MCM5 – DNA replication licensing factor MCM5, Bos taurus

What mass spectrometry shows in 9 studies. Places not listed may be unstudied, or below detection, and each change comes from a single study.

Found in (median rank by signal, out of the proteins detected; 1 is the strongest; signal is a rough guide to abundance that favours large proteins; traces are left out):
MDBK cells [#140 of 3100 (1 study)]
MDBK cells (Bos taurus with Caprine alphaherpesvirus 1) [#160 of 3100 (1 study)]
rumen epithelium [#680 of 3000 (1 study)]
blastocyst [#680 of 2200 (2 studies, 680 to 690)]
myoblasts [#1000 of 4800 (1 study)]
endometrial epithelial cells [#1100 of 1700 (1 study)]
granulosa cells [#2000 of 4100 (1 study)]
testis [#3000 of 4400 (1 study)]

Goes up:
blastocyst vs 8-12 cell stage [pools of 4 in vivo-developed embryos from Holstein donor cows]: 4-fold (n=4)

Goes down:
conventional differentiation medium vs undifferentiated myoblasts in myoblast medium [primary bovine myoblast lines derived from skeletal muscle and expanded in culture]: 2.9-fold (n=2)